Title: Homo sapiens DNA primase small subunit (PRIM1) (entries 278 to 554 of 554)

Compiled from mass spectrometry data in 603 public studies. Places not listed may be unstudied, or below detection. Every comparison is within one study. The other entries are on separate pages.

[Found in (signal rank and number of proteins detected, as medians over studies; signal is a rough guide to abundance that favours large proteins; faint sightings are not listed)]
HepG2 cells: rank 3800 of 7400 (14 studies, middle half 2800 to 4000)
HPNE cells: rank 3100 of 4900 (1 study)
dermal microvascular endothelial cells: rank 3600 of 6700 (2 studies, 2800 to 4300)
keratinocytes: rank 2800 of 4200 (1 study)
gastric cancer cell lines: rank 3800 of 7500 (1 study)
KM12C cells: rank 3600 of 6800 (1 study)
Calu-3 cells: rank 3800 of 7400 (2 studies, 2700 to 5000)
pluripotent stem cells: rank 3300 of 5600 (1 study)
1BR3-hTERT cells: rank 3800 of 7400 (1 study)
cerebral organoids: rank 3300 of 5400 (3 studies, 2800 to 3900)
A549 cells (Homo sapiens with Influenza A virus): rank 3700 of 7100 (4 studies, 2400 to 5500)
KM12L4a cells: rank 3400 of 5600 (1 study)
MCF7 and T47D cells: rank 3900 of 7400 (1 study)
HPAF-II cells: rank 3200 of 4900 (1 study)
pelvis: rank 3300 of 5400 (1 study)
HMy2.C1R cells: rank 4000 of 7700 (1 study)
iPSC-derived neuronal cells: rank 4000 of 7600 (1 study)
SK-MEL-239 cells: rank 3200 of 4700 (1 study)
H441 cells: rank 4100 of 7700 (2 studies)
renal proximal tubular epithelial cells (Homo sapiens with BK polyomavirus): rank 4000 of 7500 (1 study)
T2 cells: rank 3200 of 4700 (1 study)
SW1990 cells: rank 3900 of 7000 (1 study)
prostate cancer organoids: rank 4000 of 7100 (1 study)
fibroblasts: rank 4100 of 7300 (3 studies, 3100 to 4100)
PNT1A cells: rank 3500 of 5300 (1 study)
germinal vesicle oocytes: rank 3700 of 6000 (1 study)
testis: rank 3600 of 5700 (1 study)
skull: rank 3400 of 5100 (1 study)
MCF10A cells: rank 4100 of 7300 (4 studies, 2300 to 5300)
lentoid bodies: rank 4500 of 8700 (1 study)
PEO1 cells: rank 3800 of 6300 (1 study)
double-positive cells: rank 3700 of 5800 (1 study)
medulloblastoma: rank 4400 of 8200 (1 study)
A375R cells: rank 3700 of 5600 (1 study)
K029A cells: rank 4000 of 6600 (1 study)
PSN1 cells: rank 4600 of 8900 (1 study)
iPSC-derived microglia: rank 4000 of 6500 (1 study)
cancer-associated fibroblasts: rank 4000 of 6700 (2 studies, 3900 to 4100)
medulloblastoma tumor: rank 4500 of 8300 (1 study)
fibroblasts (Homo sapiens with Murine respirovirus): rank 4200 of 7300 (1 study)
BJ-5ta cells: rank 4000 of 6400 (1 study)
renal proximal tubular epithelial cells: rank 4300 of 7500 (1 study)
iPSC-derived neurons: rank 4500 of 8100 (3 studies, 1200 to 5200)
D283 Med cells: rank 4900 of 9600 (1 study)
EGI-1 cells: rank 3800 of 5800 (1 study)
urothelial cells (Homo sapiens with BK polyomavirus): rank 4300 of 7500 (1 study)
MD55A3 cells: rank 4400 of 7700 (1 study)
HFFF-TERT fibroblasts (Homo sapiens with human cytomegalovirus): rank 3800 of 5800 (1 study)
urothelial cells: rank 4400 of 7500 (1 study)
pancreatic cancer cells: rank 4200 of 7000 (2 studies, 3800 to 4600)
Calu-3 cells (Homo sapiens with Severe acute respiratory syndrome coronavirus 2): rank 4400 of 7400 (3 studies, 2600 to 5100)
AsPC-1 cells: rank 4200 of 6700 (1 study)
hTERT RPE-1 cells: rank 4500 of 7800 (2 studies, 3300 to 5700)
TT cells: rank 4700 of 8100 (1 study)
peripheral blood leukemia cells: rank 3900 of 5700 (2 studies, 3800 to 4000)
telencephalic organoids: rank 4000 of 5900 (1 study)
HUVEC: rank 4200 of 6500 (1 study)
choroid plexus organoids: rank 4200 of 6300 (1 study)
dermal fibroblasts: rank 4600 of 7500 (2 studies, 3600 to 5600)
induced neurons: rank 4700 of 7800 (2 studies, 3900 to 5600)
BT-20 cells: rank 4900 of 8100 (1 study)
MEG-01 cells: rank 4800 of 7400 (1 study)
IMR-90 cells: rank 4800 of 7500 (1 study)
umbilical vein endothelial cells: rank 4600 of 6700 (1 study)
head and neck squamous cell carcinoma tumor: rank 5500 of 9200 (1 study)
brain endothelial cells: rank 5500 of 8500 (1 study)
aortic endothelial cells: rank 5700 of 8600 (1 study)
ovarian tumor: rank 6100 of 8900 (1 study)

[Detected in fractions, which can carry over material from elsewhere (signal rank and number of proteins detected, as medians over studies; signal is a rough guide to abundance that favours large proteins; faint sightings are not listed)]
K562 cells, NP-40-soluble fraction: rank 950 of 5400 (1 study)
naive pluripotent stem cells, chromatin: rank 1100 of 5600 (1 study)
HEK293T cells, REEP5-positive ER membrane vesicles: rank 940 of 3700 (1 study)
Huh7 cells, cytoplasm: rank 1600 of 5700 (1 study)
fibroblasts, nucleus: rank 1900 of 6600 (1 study)
fibroblasts, nucleus (Homo sapiens with Murine respirovirus): rank 2000 of 6600 (1 study)

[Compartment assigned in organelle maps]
nucleus: NCI-H1568 cells, NCI-H2009 cells, CFBE41o- cells
nucleosol: HCC827 cells

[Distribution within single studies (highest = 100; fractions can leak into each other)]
CAL-51 cells 100, T47D cells 94, SUM149PT cells 93, MCF7 cells 81, down to HCC1419 cells 41
induced pluripotent stem cells 100, embryoid bodies 83, foreskin fibroblasts 26
induced pluripotent stem cells 100, RKO cells 91, HT-29 cells 52
embryonic stem cells 100, embryoid bodies 78, foreskin fibroblasts 39
embryonic stem cells 100, embryoid bodies 69, foreskin fibroblasts 41
HL-60 cells 100, ML-2 cells 83, HEL92.1.7 cells 72, RS4;11 cells 70, down to SET-2 cells 29
SH-4 cells 100, SK-MEL-1 cells 70, RPMI-7951 cells 46, G-361 cells 35, down to A375 cells 29
KYSE-270 cells 100, COR-L24 cells 69, SU.86.86 cells 31, TT cells 17
induced pluripotent stem cells 100, HUVEC 17
HEK293T cells 100, Jurkat cells 64, SK-N-AS cells 55, CAL-33 cells 49
HEK293T cells 100, HCT116 cells 89, U2OS cells 76, RPE1 cells 42
HLE cells 100, PH5CH hepatocytes 78, HLF cells 62, HuH-6 cells 60, down to SNU-387 cells 26
SK-MEL-2 cells 100, A431 cells 86, SK-MEL-147 cells 79, K562 cells 77, down to MCF7 cells 44
HPAC cells 100, Panc 10.05 cells 85, PANC-1 cells 79, MIA PaCa-2 cells 35, down to AsPC-1 cells 28
U2OS cells 100, K562 cells 70, HEK293 cells 64, A549 cells 49, down to LNCaP cells 3
HLE cells 100, PH5CM-LTb1 cells 82, PH5CH-LTm cells 79, PH5CH cells 78, down to SNU-387 cells 26
fractions of neural stem cells: cytosol 100, whole 95, nucleus 50
fractions of HEK293T cells: REEP5-positive ER membrane vesicles 100, whole 11, microsomes 11

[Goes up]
human A1847 ovarian cancer cells | dBET6-resistant vs parental | 1.8-fold (n=4)
human A1847 ovarian cancer cells | thalidomide-degrader-resistant vs parental | 1.8-fold (n=4)
primary B cells isolated from human peripheral blood and cultured | EBV infection (2 days) vs uninfected | 1.4-fold (n=3)
primary B cells isolated from human peripheral blood and cultured | EBV infection (4 days) vs uninfected | 5.4-fold (n=3)
primary B cells isolated from human peripheral blood and cultured | EBV infection (7 days) vs uninfected | 4.6-fold (n=3)
primary B cells isolated from human peripheral blood and cultured | EBV infection (14 days) vs uninfected | 3.4-fold (n=3)
primary B cells isolated from human peripheral blood and cultured | EBV infection (28 days) vs uninfected | 2.7-fold (n=3)
crude chromatin fraction of human HEK293 cells | heat shock vs control | 2.1-fold (n=3)
crude chromatin fraction of human HEK293 cells | heat shock followed by recovery vs control | 1.7-fold (n=3)
human hTERT-RPE-1 cells synchronised with palbociclib | 15 h (M/early G1) vs 0 h after release from palbociclib arrest | 1.3-fold (n=2)
human induced pluripotent stem cells 201B7 vs human dermal fibroblasts HDF1388 in culture | iPSC 201B7 vs parental dermal fibroblasts | 4-fold (n=3)
small extracellular vesicles from the supernatant of human iPSC-derived astrocytes | JC polyomavirus infection (day 28) vs mock infection | quantified only in JCPyV D28 (n=4)
human induced pluripotent stem cells differentiated into keratinocytes in culture | passage 0 vs day 17 of differentiation | 1.6-fold (n=5)
human KOLF2.1J iPSCs differentiated into neurons in culture | day 14 of neuronal differentiation vs undifferentiated iPSCs | 2-fold (n=5)
human KOLF2.1J iPSCs differentiated into neurons in culture | day 21 of neuronal differentiation vs undifferentiated iPSCs | 2.1-fold (n=5)
human KOLF2.1J iPSCs differentiated into neurons in culture | day 28 of neuronal differentiation vs undifferentiated iPSCs | 2.1-fold (n=5)
human K029A melanoma cells | pitavastatin plus GGPP vs pitavastatin alone, in BRAF-inhibitor resistant cells | 1.5-fold (n=3)
early-stage non-small cell lung cancer tumours | squamous cell carcinoma vs adenocarcinoma | 1.5-fold (n=32)
early-stage non-small cell lung cancer tumours | large cell carcinoma vs adenocarcinoma | 1.5-fold (n=22)
early-stage non-small cell lung cancer tumours | large cell neuroendocrine carcinoma vs adenocarcinoma | 2.8-fold (n=10)
human MDA-MB-231 breast cancer cells | CX-5461 (18 h) vs untreated | 1.6-fold (n=5)
human induced pluripotent stem cell-derived retinal pigment epithelium monolayers | 48 h after enzymatic dissociation vs undissociated monolayer | 2.7-fold (n=3)
human U-2 OS osteosarcoma cells | 32 °C vs 37 °C in CPSF6 knockdown cells | 1.7-fold (n=4)

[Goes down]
human 1BR3-hTERT immortalized fibroblasts | 6 Gy irradiation (48 h) vs untreated, in PBRM1 knockout cells | 3.7-fold (n=2)
human A375 melanoma cells | vemurafenib (24 h) vs untreated | 2-fold (n=3)
human A375 melanoma cells | riboflavin-deficient vs 1 µM riboflavin medium, 144 h | 2.3-fold (n=5)
human A431 epidermoid carcinoma cells | gefitinib (48 h) vs untreated, both with control siRNA | 1.4-fold (n=3)
human A431 epidermoid carcinoma cells | gefitinib (48 h) vs untreated, both with BCL6 siRNA | 1.3-fold (n=3)
human A549 cells | PR8 wild-type influenza A virus infection vs mock | 1.5-fold (n=6)
human A549 lung adenocarcinoma cells pre-treated with interferon alpha | RTCB knockout vs non-targeting control, both pre-treated with interferon alpha | 1.9-fold (n=4)
human A549 lung adenocarcinoma cells | bleomycin (60 ug/mL, 72 h) vs DMSO control | 3.2-fold (n=5)
human A549 lung adenocarcinoma cells | dexamethasone (1 µM, 48 h) vs untreated | 1.7-fold (n=4)
human A549 lung carcinoma cells | cisplatin vs dimethylformamide vehicle | 3-fold (n=5)
human A549-ACE2 cells | tubercidin vs DMSO, SARS-CoV infected | 1.5-fold (n=4)
human A549-ACE2 cells | tubercidin vs DMSO, SARS-CoV-2 infected | 1.5-fold (n=4)
differentiated polarized monolayers of human ARPE-19 cells | LPS (24 h) vs untreated | 1.3-fold (n=3)
human BT474 breast cancer cells | 20 µM E2 vs untreated | 2-fold (n=4)
human CD4+ T cells infected in vitro with wild-type HIV-1 | tazemetostat vs DMSO, wild-type HIV-1 infection | 1.6-fold (n=6)
human cerebral organoids derived from stem cells | day 25 vs day 0 of differentiation | 1.5-fold (n=4)
human cerebral organoids derived from stem cells | day 43 vs day 0 of differentiation | 1.6-fold (n=4)
human cerebral organoids derived from stem cells | day 70 vs day 0 of differentiation | 2.4-fold (n=4)
human cerebral organoids derived from stem cells | day 120 vs day 0 of differentiation | 2.4-fold (n=4)
colorectal cancer patient-derived organoid cells expanded in culture | interferon gamma (600 ng/ml, 48 h) vs DMSO vehicle control | 1.6-fold (n=3)
10-week cortical organoids differentiated from human induced pluripotent stem cells vs human induced pluripotent stem cells (UCLiOO017-A-1 line) | cortical organoids (IDMA medium) vs undifferentiated iPSCs | 20-fold (n=3)
cultured human cancer cells carrying mutant p53 R273H | p62 knockdown vs control shRNA | 2.9-fold (n=2)
cultured human cancer cells carrying mutant p53 R273H | p53 and p62 double knockdown vs control shRNA | 3.3-fold (n=2)
human cultured cell line | 17-AAG vs DMSO, in CHIP knockout cells | 3.1-fold (n=3)
cultured human cells (FamB set) | Torin plus ATR inhibitor vs Torin alone | 1.3-fold (n=4)
embryoid bodies differentiated from human HS980 embryonic stem cells vs human HS980 embryonic stem cells | embryoid body differentiation vs undifferentiated stem cells | 1.4-fold (n=3)
human GSC456 glioblastoma stem cells | YRDC knockdown vs control knockdown, both in high threonine medium | 1.3-fold (n=4)
human Hap1 cells | chloroquine vs untreated | 1.3-fold (n=2)
human HCC827 lung adenocarcinoma cells | gefitinib-resistant HCC827/GR vs parental HCC827 | 3.4-fold (n=3)
human HCCLM3 hepatocellular carcinoma cells | TGFB1 (10 ng/mL, 48 h) vs untreated | 2-fold (n=3)
human HCT116 colorectal cancer cells | CSC-enriched spheroids in serum-free 3D culture vs adherent parental cells in serum-containing medium | 9.8-fold (n=3)
human HEK293 cells | MRPS31 knockout vs wild type | 1.6-fold (n=4)
human HEK293T cells | chronic heat stress 39 °C for 1 day vs 37 °C, Hsp90α knockout | 1.6-fold (n=3)
human HEK293T cells | chronic heat stress 39 °C for 4 days vs 37 °C, Hsp90α knockout | 1.7-fold (n=3)
human HEK293T cells | chronic heat stress 39 °C for 4 days vs 37 °C, Hsp90β knockout | 1.5-fold (n=3)
human HEK293T cells | DMAC1 knockout vs wild type | 1.5-fold (n=3)
CD34-positive hematopoietic stem cells from mobilized peripheral blood of healthy donors, expanded in vitro | 14 days on 3D PDMS scaffolds vs day 0 | 1.5-fold (n=4)
human HMC3 microglial cells | narciclasine (24 h) vs DMSO | 1.7-fold (n=3)
human HMC3 microglial cells | Torin2 (24 h) vs DMSO | 1.6-fold (n=3)
human HT-1080 fibrosarcoma cells | miR-940 overexpression vs control pre-miR transfection | 5.2-fold (n=4)
human HT-1080 fibrosarcoma cells | RSL3 vs vehicle (DMSO) | 1.4-fold (n=3)
human HT-1080 cells | PSTK knockout vs wild type | 1.7-fold (n=5)
human HT-1080 cells | PSTK knockout vs wild type, both treated with BSO | 1.6-fold (n=5)
human HT29 colorectal cancer cells | PHD2 and GSTP1 double knockout vs control | 2.6-fold (n=3)
human Huh7.5 hepatoma cells transduced with lentivirus | Zika virus infection vs mock, in empty-vector control cells | 3.7-fold (n=4)
human Huh7.5 hepatoma cells transduced with lentivirus | dengue virus 2 infection vs mock, in empty-vector control cells | 3-fold (n=5)
NP-40-insoluble fraction of human IMR90 lung fibroblasts | replicative senescent vs proliferative | 2.8-fold (n=4)
NP-40-insoluble fraction of human IMR90 lung fibroblasts | replicative senescent vs proliferative, both ATP-supplemented | 3.3-fold (n=4)
NP-40-soluble fraction of human IMR90 lung fibroblasts | replicative senescent vs proliferative | 2.5-fold (n=4)
total lysate of human IMR90 lung fibroblasts | replicative senescent vs proliferative | 3-fold (n=4)
proliferative early-passage human IMR90 lung fibroblasts | Inflachromene (5 days) vs untreated | quantified only in untreated (n=3)
proliferative early-passage human IMR90 lung fibroblasts | DMAG-17 (3 days) vs untreated | 2.3-fold (n=3)
proliferative early-passage human IMR90 lung fibroblasts | serum starvation (0.01% FBS, 1 day) vs complete medium | 5.5-fold (n=3)
proliferative early-passage human IMR90 lung fibroblasts | hydrogen peroxide (2 h, lysed 24 h later) vs untreated | 2.4-fold (n=3)
human IMR90 lung fibroblasts | replicative senescence vs proliferative cells | 1.8-fold (n=4)
human IMR90 lung fibroblasts | replicative senescence vs proliferative | 1.7-fold (n=4)
human IMR90 lung fibroblasts | replicative senescence vs proliferative, both treated with 8 uM Bortezomib for 4 h | 1.8-fold (n=4)
induced hepatocytes differentiated from human iPSCs in culture vs human induced pluripotent stem cells | induced hepatocytes vs iPSCs, both control | quantified only in iPSC control (n=5)
human hiPSC-derived Ngn2-induced neurons vs human hiPSCs | Ngn2-induced neurons (18 days) vs hiPSCs | 12-fold (n=2)
H9 human embryonic stem cells differentiating into induced neurons by NGN2 induction | day 4 vs day 0 of neuronal differentiation | 1.5-fold (n=2)
H9 human embryonic stem cells differentiating into induced neurons by NGN2 induction | day 6 vs day 0 of neuronal differentiation | 1.4-fold (n=2)
H9 human embryonic stem cells differentiating into induced neurons by NGN2 induction | day 8 vs day 0 of neuronal differentiation | 1.9-fold (n=2)
H9 human embryonic stem cells differentiating into induced neurons by NGN2 induction | day 10 vs day 0 of neuronal differentiation | 1.9-fold (n=2)
H9 human embryonic stem cells differentiating into induced neurons by NGN2 induction | day 12 vs day 0 of neuronal differentiation | 2.3-fold (n=2)
human iPSC-derived NGN2-induced glial-free excitatory neurons (igNeurons) differentiated from iPSCs | 9 days of differentiation vs undifferentiated iPSCs | quantified only in iPSC day 0 (n=3)
human iPSC-derived NGN2-induced glial-free excitatory neurons (igNeurons) differentiated from iPSCs | day 40 neurons vs undifferentiated iPSCs | quantified only in iPSC day 0 (n=3)
human iPSC-derived cells carrying doxycycline-inducible NGN2, cultured feeder-free | day 7 of neuronal induction vs undifferentiated iPSCs | 11-fold (n=3)
human iPSC-derived cells carrying doxycycline-inducible NGN2, cultured feeder-free | day 14 of neuronal induction vs undifferentiated iPSCs | 4.7-fold (n=3)
human iPSC-derived cardiomyocytes | day 60 vs day 5 of maturation, wild type | 18-fold (n=3)
human iPSC-derived cardiomyocytes | day 60 vs day 5 of maturation, cTnC D65A mutant | 12-fold (n=3)
human induced pluripotent stem cells differentiated into keratinocytes in culture | day 17 of differentiation vs day 0 | 5.9-fold (n=5)
human NGN3-inducible iPSC-derived neurons (NGN3m line) differentiated in culture | day 3 vs day 0 of doxycycline-induced NGN3 differentiation | 1.6-fold (n=3)
human NGN3-inducible iPSC-derived neurons (NGN3m line) differentiated in culture | day 5 vs day 0 of doxycycline-induced NGN3 differentiation | 3.9-fold (n=3)
human NGN3-inducible iPSC-derived neurons (NGN3m line) differentiated in culture | day 5 vs day 3 of doxycycline-induced NGN3 differentiation | 2.5-fold (n=3)
human Ff-I01 iPSCs differentiated into hepatocyte-like cells in 2D culture | day 4 of differentiation vs day 0 iPSCs | 1.5-fold (n=2)
human Ff-I01 iPSCs differentiated into hepatocyte-like cells in 2D culture | day 7 of differentiation vs day 0 iPSCs | 2.9-fold (n=3)
human Ff-I01 iPSCs differentiated into hepatocyte-like cells in 2D culture | day 9 of differentiation vs day 0 iPSCs | 3.3-fold (n=3)
human Ff-I01 iPSCs differentiated into hepatocyte-like cells in 2D culture | day 11 of differentiation vs day 0 iPSCs | 5.4-fold (n=3); this study has 2 more such comparisons
human jejunal enteroids derived from adult stem cells | apical-out suspension culture vs Matrigel culture, both in differentiation medium for 6 days | quantified only in Matrigel enteroids (n=4)
human JeKo-1 mantle cell lymphoma cells with CRISPR activation | CTL019 CAR-T cells (3 days) vs no CAR-T cells, non-targeting control | 1.6-fold (n=3)
human K029A melanoma cells | pitavastatin (24 h) vs DMSO, in BRAF-inhibitor resistant cells | 1.6-fold (n=3)
chronically BRAF-inhibitor adapted human K029A melanoma cells | pitavastatin (24 h) vs DMSO, in LacZ-expressing cells | 1.3-fold (n=3)
human K562 cells with SNORD98 gene inactivated | PMA vs untreated, in SNORD98-inactivated cells | 2-fold (n=4)
human K562 cells with SNORD91A gene inactivated | PMA vs untreated, in SNORD91A-inactivated cells | 2.5-fold (n=4)
NP-40-soluble proteins of human K562 cells | heat shock (2 h recovery) vs mock shock | 1.3-fold (n=3)
NP-40-soluble proteins of human K562 cells | heat shock (3 h recovery) vs mock shock | 1.3-fold (n=3)
immortalized human KM155C25 skeletal muscle satellite cells | differentiation day 1 (24 h) vs proliferating myoblasts (day -1) | 1.8-fold (n=3)
immortalized human KM155C25 skeletal muscle satellite cells | differentiation day 2 (48 h) vs proliferating myoblasts (day -1) | 2.6-fold (n=3)
immortalized human KM155C25 skeletal muscle satellite cells | differentiation day 3 (72 h) vs proliferating myoblasts (day -1) | 3.2-fold (n=3)
immortalized human KM155C25 skeletal muscle satellite cells | differentiation day 4 (96 h) vs proliferating myoblasts (day -1) | 3.5-fold (n=3)
human LNCaP cells grown in charcoal-stripped serum medium | 10 nM R1881 vs ethanol vehicle | 5.3-fold (n=3)
human LNCaP cells | compound T (48 h) vs DMSO | 1.8-fold (n=3)
human LUHMES cells differentiated towards neurons in culture | day 15 of differentiation vs day 0, wild type | 5.3-fold (n=3)
human MCF10A cells | TGF-β1 (10 days) vs untreated | 1.4-fold (n=2)
human MCF-7 breast cancer cells FACS-sorted from 3D spheroids | co-culture with neural progenitor cells vs spheroids alone | 1.3-fold (n=4)
human MCF7 breast cancer cells | STARD7 shRNA knockdown vs control shRNA | 2.1-fold (n=3)
human MDA-MB-231 breast cancer cells | palbociclib (7 days) vs DMSO, in serum-containing medium | 4.5-fold (n=2)
human MDA-MB-231 breast cancer cells | palbociclib (7 days) vs DMSO, serum-free medium for the last 24 h | 3.9-fold (n=3)
human MM.1S multiple myeloma cells | palbociclib (24 h) vs DMSO | 1.7-fold (n=2)
human MM.1S multiple myeloma cells | YKL-06-102 (24 h) vs DMSO | 1.5-fold (n=2)
human MO3.13 oligodendroglial cell line | PMA (96 h) vs untreated | 2.5-fold (n=3)
human MO3.13 oligodendroglial cell line | PMA vs untreated | 1.7-fold (n=3)
human MOLM-14 acute myeloid leukemia cells | 100 nM crenolanib vs DMSO control | 1.5-fold (n=3)
human MOLM-14 acute myeloid leukemia cells | crenolanib plus HPI-1 combination vs DMSO control | 1.8-fold (n=3)
human NCI-H1944 lung adenocarcinoma cells | IFN-γ (48 h) vs no IFN-γ, both with negative control siRNA | 1.4-fold (n=3)
human NCI-H1944 lung adenocarcinoma cells | IFN-γ (48 h) vs no IFN-γ, both with PTP4A1 siRNA | 1.5-fold (n=3)
human OMM2.5 uveal melanoma cells expressing Cas9 with a doxycycline-inducible CDS2 sgRNA | doxycycline-induced CDS2 knockout vs DMSO vehicle | 2.8-fold (n=3)
human PANC-1 pancreatic cancer cells | RMC-7977 (24 h) vs DMSO | 1.6-fold (n=3)
human PANC-1 pancreatic cancer cells | RMC-7977 (168 h) vs DMSO | 2.6-fold (n=3)
human pancreatic ductal adenocarcinoma cells | sotorasib (5 days) vs DMSO | 2.3-fold (n=3)
pancreatic cells differentiated in vitro from human embryonic stem cell line HUES8 | day 59 duct-like organoids vs day 13 pancreatic progenitors | 2.2-fold (n=3)
human PaTu-8902 pancreatic cancer cells | 500 nM brequinar (7 days) vs DMSO | 1.3-fold (n=3)
human PC3 cells | compound T (48 h) vs DMSO | 1.9-fold (n=3)
human PC-3 prostate cancer cells | β-boswellic acid (50 µM, 48 h) vs untreated | 3.2-fold (n=3)
human ReNcell neural stem cells differentiated into neurons | day 3 vs day 0 of neuronal induction, 2D culture | 3.7-fold (n=2)
human ReNcell neural stem cells differentiated into neurons | day 8 vs day 0 of neuronal induction, 2D culture | 7.1-fold (n=2)
human ReNcell neural stem cells differentiated into neurons | day 18 vs day 0 of neuronal induction, 2D culture | 3.5-fold (n=2)
human ReNcell neural stem cells differentiated into neurons | day 3 vs day 0 of neuronal induction, 3D culture | 1.7-fold (n=2)
human SEM B-cell acute lymphoblastic leukemia cells carrying an auxin-inducible degron on CTCF | CTCF degradation by IAA (48 h) vs untreated | 1.3-fold (n=3)
human SH-SY5Y neuroblastoma cells | retinoic acid (7 days) vs vehicle | quantified only in vehicle 7 d (n=3)
human SH-SY5Y neuroblastoma cells | differentiated vs undifferentiated, wild type | 2.4-fold (n=3)
human SH-SY5Y neuroblastoma cells | FT671 vs DMSO, undifferentiated | 2.5-fold (n=3)
human SH-SY5Y neuroblastoma cells | retinoic acid then retinoic acid plus TPA in 10% FBS for 6 days vs undifferentiated | 3-fold (n=3)
human SH-SY5Y neuroblastoma cells | differentiation for 10 days vs undifferentiated, wild type | 9.8-fold (n=3)
human SKOV3-IP1 ovarian cancer cells | 500 nM decitabine vs untreated | 1.6-fold (n=3)
human SW1222 colorectal cancer cells | hypoxia vs normoxia, both at pH 6.4 | 2-fold (n=3)
human SW1222 colorectal cancer cells | acidic pH 6.4 vs pH 7.4, both in hypoxia | 2-fold (n=3)
human SW620 colorectal cancer cells | oxaliplatin vs untreated, both with OGT knockdown | 2.9-fold (n=3)
human SW620 colorectal adenocarcinoma cells | Pladienolide B (1.5 nM, 48 h) vs untreated | 1.3-fold (n=3)
human THP-1 cells | Semliki Forest virus infection vs mock | 1.7-fold (n=4)
PMA-differentiated human THP-1 macrophages vs human THP-1 cells | PMA-differentiated M0 macrophages vs undifferentiated THP-1 monocytes | quantified only in THP-1 monocytes (n=3)
small extracellular vesicles from human triple-negative breast cancer cells | chloroquine vs untreated | 1.3-fold (n=3)
human naive pluripotent stem cells differentiated in 2D culture toward trophectoderm | 2% DMSO vs N2B27 medium without DMSO | 1.8-fold
human U2OS osteosarcoma cells | Nutlin-3a (24 h) vs DMSO, in parental cells | 2.7-fold (n=10)
human U2OS osteosarcoma cells | Nutlin-3a (24 h) vs DMSO, in RFX7 knock-out cells | 2.5-fold (n=10)
human UM-Chor1 chordoma cells expressing Cas9 | TBXT-inhibiting DARPin D4 vs control DARPin E3_5, both with IGFBP3 knockout | 1.7-fold (n=3)
human VL-17A cells (HepG2 derivative overexpressing alcohol dehydrogenase and CYP2E1) | 100 mM ethanol for 48 h vs untreated | 1.8-fold (n=5)
human WaGa Merkel cell carcinoma cells | TA shRNA knockdown vs no knockdown, both with doxycycline for 9 days | 5.4-fold (n=3)
human WI-38 fibroblast cells | aging vs control | 5.2-fold

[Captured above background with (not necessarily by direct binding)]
anti-FLAG pull-downs from human BT-16 atypical teratoid rhabdoid tumor cells | 3xFLAG-AMBRA1 pull-down vs 3xFLAG alone | quantified only in BT16 AMBRA1 (n=5)
nascent DNA iPOND pull-downs from human HCT116 cells | EdU-biotin nascent DNA pull-down vs no biotin-azide control | quantified only in untreated (n=3)

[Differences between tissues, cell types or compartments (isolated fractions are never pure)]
Homo sapiens | cancer-associated fibroblasts vs cancer cell lines | 3.1-fold lower (n=3)
Homo sapiens CD4+ T cells | nucleus vs cytosol, resting cells | 2.1-fold lower (n=3)
Homo sapiens CD4+ T cells | membrane/organelle fraction vs cytosol, resting cells | 1.5-fold lower (n=3)
Homo sapiens | fibroblasts vs iPSCs | 3.8-fold lower (n=3)
Homo sapiens | foreskin fibroblasts vs H9 embryonic stem cells | 2.5-fold lower (n=3)
Homo sapiens | foreskin fibroblasts vs HS980 embryonic stem cells | 2.4-fold lower (n=3)
Homo sapiens | immortalized HCMEC/D3 cells vs primary HBMVEC | 2.8-fold higher (n=3)
Homo sapiens HEK293F cells | nuclear fraction vs cytoplasmic fraction | 1.7-fold higher (n=4)
Homo sapiens | HepG2 cells vs PH5CH hepatocytes | 2.1-fold lower (n=3)
Homo sapiens | HT-29 cells vs iPSCs | 1.9-fold lower (n=3)
Homo sapiens | Huh-7 Lunet hepatoma cells vs HEK293 cells | 2.6-fold lower (n=4)
Homo sapiens | HUVECs vs iPSCs | 6-fold lower (n=3)
human neural stem cells | nucleus vs whole cell input | 1.6-fold lower (n=4)
human neural stem cells | nucleus vs cytosol | 1.9-fold lower (n=4)
Homo sapiens | hSYN1::dTomato+ neurons vs SOX2::EGFP+ progenitors at day 40 | 2.6-fold lower (n=3)
Homo sapiens | hSYN1::dTomato+ neurons vs SOX2::EGFP+ progenitors at day 60 | 2.1-fold lower (n=3)
Homo sapiens | hSYN1::dTomato+ neurons vs SOX2::EGFP+ progenitors at day 90 | 2.6-fold lower (n=3)
Homo sapiens | hSYN1::dTomato+ neurons vs SOX2::EGFP+ progenitors at day 120 | 2.9-fold lower (n=3)

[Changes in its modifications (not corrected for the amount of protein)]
Y32 phosphorylation (P49642): human RPE1 epithelial cells | DYRK1B-SFB overexpression (doxycycline, 36 h) vs DYRK1B control line | 1.7-fold higher (n=2)